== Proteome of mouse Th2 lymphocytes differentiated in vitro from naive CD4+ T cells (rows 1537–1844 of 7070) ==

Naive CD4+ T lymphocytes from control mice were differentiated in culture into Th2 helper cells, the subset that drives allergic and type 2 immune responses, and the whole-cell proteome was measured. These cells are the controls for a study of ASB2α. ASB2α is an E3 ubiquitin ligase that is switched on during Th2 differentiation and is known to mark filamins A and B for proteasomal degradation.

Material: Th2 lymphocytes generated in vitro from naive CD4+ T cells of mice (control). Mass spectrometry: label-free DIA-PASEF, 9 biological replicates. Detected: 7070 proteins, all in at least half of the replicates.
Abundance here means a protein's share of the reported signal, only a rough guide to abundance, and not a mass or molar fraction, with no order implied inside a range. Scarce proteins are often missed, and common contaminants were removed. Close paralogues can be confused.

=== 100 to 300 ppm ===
Aaas (Aladin); Abcb7 (Iron-sulfur clusters transporter ABCB7, mitochondrial); Acbd3 (Golgi resident protein GCP60); Actl6a (Actin-like protein 6A); Afg3l1 (Mitochondrial inner membrane m-AAA protease component AFG3L1); Agpat3 (1-acyl-sn-glycerol-3-phosphate acyltransferase gamma); Aifm1 (Apoptosis-inducing factor 1, mitochondrial); Aimp1 (Aminoacyl tRNA synthase complex-interacting multifunctional protein 1); Ak3 (GTP:AMP phosphotransferase AK3, mitochondrial); Ak4 (Adenylate kinase 4, mitochondrial); Akap9 (A kinase (PRKA) anchor protein (yotiao) 9); Akr1c13 (Aldo-keto reductase family 1 member C13); Akt1 (RAC-alpha serine/threonine-protein kinase); Ap1m1 (AP-1 complex subunit mu-1); Apeh (Acylamino-acid-releasing enzyme); Apex1 (DNA repair nuclease/redox regulator APEX1); Apobr (Apolipoprotein B receptor); Appl1 (DCC-interacting protein 13-alpha).
Araf (Serine/threonine-protein kinase A-Raf); Arfgef2 (Brefeldin A-inhibited guanine nucleotide-exchange protein 2); Arhgap4 (Rho GTPase activating protein 4); Ascc3 (Activating signal cointegrator 1 complex subunit 3); Ash2l (Set1/Ash2 histone methyltransferase complex subunit ASH2); Atp1b3 (Sodium/potassium-transporting ATPase subunit beta-3); Atp5mk (ATP synthase F(0) complex subunit k, mitochondrial); Aurkb (Aurora kinase B); B4galnt1 (Beta-1,4 N-acetylgalactosaminyltransferase 1); Banf1 (Barrier-to-autointegration factor); Baz1a (Bromodomain adjacent to zinc finger domain protein 1A); Bdh1 (D-beta-hydroxybutyrate dehydrogenase, mitochondrial); Bptf (Bromodomain PHD finger transcription factor); Brd2 (Bromodomain-containing protein 2); Btaf1 (B-TFIID TATA-box binding protein associated factor 1); C1qbp (Complement component 1 Q subcomponent-binding protein, mitochondrial); Calm1 (Calmodulin-1); Camk2g (Calcium/calmodulin-dependent protein kinase type II subunit gamma).
Cast (Calpastatin); Cdk4 (Cyclin-dependent kinase 4); Cdk5rap3 (CDK5 regulatory subunit-associated protein 3); Chd7 (Chromodomain-helicase-DNA-binding protein 7); Chd8 (Chromodomain-helicase-DNA-binding protein 8); Cit (Citron Rho-interacting kinase); Clasp1 (CLIP-associating protein 1); Clic4 (Chloride intracellular channel protein 4); Clptm1 (Putative lipid scramblase CLPTM1); Cops6 (COP9 signalosome complex subunit 6); Cox5b (Cytochrome c oxidase subunit 5B, mitochondrial); Cpsf2 (Cleavage and polyadenylation specificity factor subunit 2); Crip1 (Cysteine-rich protein 1); Crmp1 (Dihydropyrimidinase-related protein 1); Crnkl1 (Crooked neck-like protein 1); Csnk1a1 (Casein kinase I isoform alpha); Csnk2a1 (Casein kinase II subunit alpha); Csnk2b (Casein kinase II subunit beta).
Cstf2 (Cleavage stimulation factor subunit 2); Ctsz (Cathepsin Z); Cwc15 (Spliceosome-associated protein CWC15 homolog); Cyb5r3 (NADH-cytochrome b5 reductase 3); Cyc1 (Cytochrome c1, heme protein, mitochondrial); Cyp11a1 (Cholesterol side-chain cleavage enzyme, mitochondrial); Dbi (Acyl-CoA-binding protein); Dcaf1 (DDB1- and CUL4-associated factor 1); Dcaf13 (DDB1- and CUL4-associated factor 13); Dctn2 (Dynactin subunit 2); Ddx24 (ATP-dependent RNA helicase DDX24); Ddx27 (Probable ATP-dependent RNA helicase DDX27); Ddx42 (ATP-dependent RNA helicase DDX42); Ddx56 (Probable ATP-dependent RNA helicase DDX56); Dhfr (Dihydrofolate reductase); Dhrs1 (Dehydrogenase/reductase SDR family member 1); Dhx29 (ATP-dependent RNA helicase DHX29); Dhx30 (ATP-dependent RNA helicase DHX30).
Dhx38 (RNA helicase); Dido1 (Death-inducer obliterator 1); Dnttip2 (Deoxynucleotidyltransferase terminal-interacting protein 2); Dpp9 (Dipeptidyl peptidase 9); Drg2 (Developmentally-regulated GTP-binding protein 2); Dync1i2 (Cytoplasmic dynein 1 intermediate chain 2); Ebna1bp2 (Probable rRNA-processing protein EBP2); Echs1 (Enoyl-CoA hydratase, mitochondrial); Edc3 (Enhancer of mRNA-decapping protein 3); Edf1 (Endothelial differentiation-related factor 1); Egln1 (Egl nine homolog 1); Eif2b1 (Translation initiation factor eIF2B subunit alpha); Eif2b5 (Translation initiation factor eIF2B subunit epsilon); Eloa (Elongin-A); Emc1 (ER membrane protein complex subunit 1); Ercc6l (DNA excision repair protein ERCC-6-like); Exoc4 (Exocyst complex component 4); Ezh2 (Histone-lysine N-methyltransferase EZH2).
Fam98b (Protein FAM98B); Far1 (Fatty acyl-CoA reductase 1); Flot1 (Flotillin-1); Focad (Focadhesin); Ftsj3 (pre-rRNA 2'-O-ribose RNA methyltransferase FTSJ3); Fubp3 (Far upstream element (FUSE) binding protein 3); Gak (Cyclin-G-associated kinase); Galnt7 (N-acetylgalactosaminyltransferase 7); Gfus (GDP-L-fucose synthase); Gimap8 (GTPase IMAP family member 8); Gm27029 (Alanyl-tRNA editing protein Aarsd1); Gmds (GDP-mannose 4,6 dehydratase); Gorasp2 (Golgi reassembly-stacking protein 2); Gpx4 (Phospholipid hydroperoxide glutathione peroxidase GPX4); Gstt2 (Glutathione S-transferase theta-2); Gtf2f2 (General transcription factor IIF subunit 2); Helb (DNA helicase B); Helz2 (Helicase with zinc finger domain 2).
Hmmr (Hyaluronan mediated motility receptor); Hpcal1 (Hippocalcin-like protein 1); Hsd17b10 (Hydroxysteroid (17-beta) dehydrogenase 10); Iap (IgE-binding protein); Idh3g (Isocitrate dehydrogenase [NAD] subunit gamma 1, mitochondrial); Igf2r (Cation-independent mannose-6-phosphate receptor); Ik (Protein Red); Ints1 (Integrator complex subunit 1); Ints3 (Integrator complex subunit 3); Ints4 (Integrator complex subunit 4); Ipo11 (Importin-11); Irag2 (Inositol 1,4,5-triphosphate receptor associated 2); Irf2bp2 (Interferon regulatory factor 2-binding protein 2); Itgav (Integrin alpha-V); Itgb7 (Integrin beta-7); Kdm1a (Lysine-specific histone demethylase 1A); Kdm3a (Lysine-specific demethylase 3A); Kif23 (Kinesin-like protein KIF23).
Lactb2 (Endoribonuclease LACTB2); Lck (Proto-oncogene tyrosine-protein kinase LCK); Lims1 (LIM and senescent cell antigen-like-containing domain protein); Lrrfip1 (Leucine-rich repeat flightless-interacting protein 1); Lss (Lanosterol synthase); Ltn1 (E3 ubiquitin-protein ligase listerin); Man2c1 (Alpha-mannosidase 2C1); Map1s (Microtubule-associated protein 1S); Mapk6 (Mitogen-activated protein kinase 6); Mapkapk2 (MAP kinase-activated protein kinase 2); Mast3 (Microtubule-associated serine/threonine-protein kinase 3); Maz (Myc-associated zinc finger protein); Mbnl3 (Muscleblind-like protein 3); Memo1 (Protein MEMO1); Mfsd10 (Major facilitator superfamily domain-containing protein 10); Mia3 (MIA SH3 domain ER export factor 3); Mov10 (Putative helicase MOV-10); Mpc2 (Mitochondrial pyruvate carrier 2).
Mpst (3-mercaptopyruvate sulfurtransferase); Mrpl15 (Large ribosomal subunit protein uL15m); Mrps34 (Small ribosomal subunit protein mS34); Mrps5 (Small ribosomal subunit protein uS5m); Mta3 (Metastasis-associated protein MTA1); Mtap (S-methyl-5'-thioadenosine phosphorylase); Mthfd2 (Bifunctional methylenetetrahydrofolate dehydrogenase/cyclohydrolase, mitochondrial); Mtor (Serine/threonine-protein kinase mTOR); Myo1c (Unconventional myosin-Ic); Myo1f (Myosin IF); Naa25 (N-alpha-acetyltransferase 25, NatB auxiliary subunit); Nae1 (NEDD8-activating enzyme E1 regulatory subunit); Ncapg2 (Condensin-2 complex subunit G2); Ncor1 (Nuclear receptor corepressor 1); Ncor2 (Nuclear receptor corepressor 2); Ndufb4 (NADH dehydrogenase [ubiquinone] 1 beta subcomplex subunit 4); Nefh (Neurofilament heavy polypeptide); Nelfa (Negative elongation factor A).
Nfkb2 (Nuclear factor NF-kappa-B p100 subunit); Niban1 (Protein Niban 1); Nmi (N-myc-interactor); Nnt (NAD(P) transhydrogenase, mitochondrial); Nol11 (Nucleolar protein 11); Nol6 (Nucleolar protein 6); Npepl1 (Probable aminopeptidase NPEPL1); Nrd1 (Nardilysin); Nudcd1 (NudC domain-containing protein 1); Nvl (Nuclear valosin-containing protein-like); Nxf1 (Nuclear RNA export factor 1); Opa1 (Dynamin-like GTPase OPA1, mitochondrial); Osbp (Oxysterol-binding protein 1); Oxsr1 (Serine/threonine-protein kinase OSR1); Pacsin2 (Protein kinase C and casein kinase substrate in neurons protein 2); Pfdn1 (Prefoldin subunit 1); Pfdn2 (Prefoldin subunit 2); Pgrmc1 (Membrane-associated progesterone receptor component 1).
Phpt1 (14 kDa phosphohistidine phosphatase); Pias4 (E3 SUMO-protein ligase PIAS4); Pigs (GPI-anchor transamidase component PIGS); Pik3cg (Phosphatidylinositol 4,5-bisphosphate 3-kinase catalytic subunit gamma isoform); Plcd1 (1-phosphatidylinositol 4,5-bisphosphate phosphodiesterase delta-1); Plpbp (Pyridoxal phosphate homeostasis protein); Pmpca (Mitochondrial-processing peptidase subunit alpha); Polr2h (DNA-directed RNA polymerases I, II, and III subunit RPABC3); Ppih (Peptidyl-prolyl cis-trans isomerase); Ppme1 (Protein phosphatase methylesterase 1); Ppp1r9b (Neurabin-2); Ppp2cb (Serine/threonine-protein phosphatase 2A catalytic subunit beta isoform); Ppwd1 (Peptidylprolyl isomerase domain and WD repeat-containing protein 1); Prdx2 (Peroxiredoxin-2); Prdx3 (Thioredoxin-dependent peroxide reductase, mitochondrial); Prim2 (DNA primase large subunit); Prkaca (cAMP-dependent protein kinase catalytic subunit alpha); Prpf31 (U4/U6 small nuclear ribonucleoprotein Prp31).
Prpsap1 (Phosphoribosyl pyrophosphate synthase-associated protein 1); Prpsap2 (Phosphoribosyl pyrophosphate synthase-associated protein 2); Prrc2b (Proline-rich coiled-coil 2B); Psmb10 (Proteasome subunit beta type-10); Psmb3 (Proteasome subunit beta type-3); Psmd14 (26S proteasome non-ATPase regulatory subunit 14); Psmd5 (26S proteasome non-ATPase regulatory subunit 5); Psme4 (Proteasome activator complex subunit 4); Ptges3 (Prostaglandin E synthase 3); Ptpn23 (Tyrosine-protein phosphatase non-receptor type 23); Ptpn7 (Tyrosine-protein phosphatase non-receptor type 7); Pus7 (Pseudouridylate synthase 7 homolog); Pycr3 (Pyrroline-5-carboxylate reductase 3); Rab10 (Ras-related protein Rab-10); Rab14 (Ras-related protein Rab-14); Rab3gap1 (Rab3 GTPase-activating protein catalytic subunit); Rab5c (Ras-related protein Rab-5C); Rabgap1l (Rab GTPase-activating protein 1-like).
Racgap1 (Rac GTPase-activating protein 1); Rbbp6 (E3 ubiquitin-protein ligase RBBP6); Rbm12 (RNA-binding protein 12); Rbm6 (RNA binding motif protein 6); Rcsd1 (CapZ-interacting protein); Rela (Transcription factor p65); Rexo4 (RNA exonuclease 4); Rhoa (Transforming protein RhoA); Rigi (Antiviral innate immune response receptor RIG-I); Rnf114 (E3 ubiquitin-protein ligase RNF114); Rock1 (Rho-associated protein kinase 1); Rock2 (Rho-associated protein kinase 2); Rpia (Ribose-5-phosphate isomerase); Rprd1b (Regulation of nuclear pre-mRNA domain-containing protein 1B); Rps25 (40S ribosomal protein S25); Rrp7a (Ribosomal RNA-processing protein 7 homolog A); Rsu1 (Ras suppressor protein 1); Rtn3 (Reticulon-3).
Rtn4 (Reticulon-4); Sbds (Ribosome maturation protein SBDS); Sbf1 (Myotubularin-related protein 5); Scaf11 (SR-related CTD-associated factor 11); Scaf8 (SR-related and CTD-associated factor 8); Sel1l (Protein sel-1 homolog 1); Sf3b5 (Splicing factor 3B subunit 5); Skic2 (Superkiller complex protein 2); Slc2a1 (Solute carrier family 2, facilitated glucose transporter member 1); Slirp (SRA stem-loop-interacting RNA-binding protein, mitochondrial); Smarce1 (SWI/SNF-related matrix-associated actin-dependent regulator of chromatin subfamily E member 1); Smc5 (Structural maintenance of chromosomes protein 5); Smg1 (Serine/threonine-protein kinase SMG1); Smpd4 (Sphingomyelin phosphodiesterase 4); Smu1 (WD40 repeat-containing protein SMU1); Snrpa (U1 small nuclear ribonucleoprotein A); Snrpb2 (U2 small nuclear ribonucleoprotein B''); Snx5 (Sorting nexin-5).
Snx9 (Sorting nexin-9); Sptb (Spectrin beta chain, non-erythrocytic 1); Srpra (Signal recognition particle receptor subunit alpha); Srprb (Signal recognition particle receptor subunit beta); Stag1 (Cohesin subunit SA-2); Sumo1 (Small ubiquitin-related modifier 1); Svil (Supervillin); Tax1bp1 (Tax1-binding protein 1 homolog); Tbc1d1 (TBC1 domain family member 1); Tbce (Tubulin-specific chaperone E); Tbk1 (Serine/threonine-protein kinase TBK1); Tbl1x (F-box-like/WD repeat-containing protein TBL1X); Tfam (Transcription factor A, mitochondrial); Tfg (TFG protein); Thoc2 (THO complex subunit 2); Thumpd1 (THUMP domain-containing protein 1); Tia1 (Cytotoxic granule associated RNA binding protein TIA1); Tial1 (Nucleolysin TIAR).
Tiprl (TIP41-like protein); Tmed7 (Transmembrane p24 trafficking protein 7); Trappc8 (Trafficking protein particle complex 8); Trim25 (E3 ubiquitin/ISG15 ligase TRIM25); Trim33 (E3 ubiquitin-protein ligase TRIM33); Tsnax (Translin-associated protein X); Tubgcp3 (Gamma-tubulin complex component 3); Tyms (Thymidylate synthase); U2af2 (Splicing factor U2AF 65 kDa subunit); Uba6 (Ubiquitin-like modifier-activating enzyme 6); Ubap2 (Ubiquitin-associated protein 2); Ube2d3 (Ubiquitin-conjugating enzyme E2 D3); Ubr2 (E3 ubiquitin-protein ligase UBR2); Uchl3 (Ubiquitin carboxyl-terminal hydrolase isozyme L3); Unc13d (Protein unc-13 homolog D); Unc45a (Protein unc-45 homolog A); Uqcrfs1 (Cytochrome b-c1 complex subunit Rieske, mitochondrial); Urb1 (Nucleolar pre-ribosomal-associated protein 1).
Usp15 (Ubiquitin carboxyl-terminal hydrolase 15); Usp24 (Ubiquitin carboxyl-terminal hydrolase 24); Vamp8 (Vesicle-associated membrane protein 8); Vapa (Vesicle-associated membrane protein-associated protein A); Vapb (Vesicle-associated membrane protein-associated protein B); Vcl (Vinculin); Vps25 (Vacuolar protein-sorting-associated protein 25); Vps36 (Vacuolar protein-sorting-associated protein 36); Vps4b (Vacuolar protein sorting-associated protein 4B); Wapl (Wings apart-like protein homolog); Wdr3 (WD repeat-containing protein 3); Wdr46 (WD repeat-containing protein 46); Wdr5 (WD repeat-containing protein 5); Xrcc6 (X-ray repair cross-complementing protein 6); Xrn1 (5'-3' exoribonuclease 1); Yme1l1 (ATP-dependent zinc metalloprotease YME1L1); Ythdf1 (YTH domain-containing family protein 2); Ythdf3 (YTH domain-containing family protein 3).
Zfr (Zinc finger RNA-binding protein); Zzef1 (Zinc finger, ZZ-type with EF hand domain 1).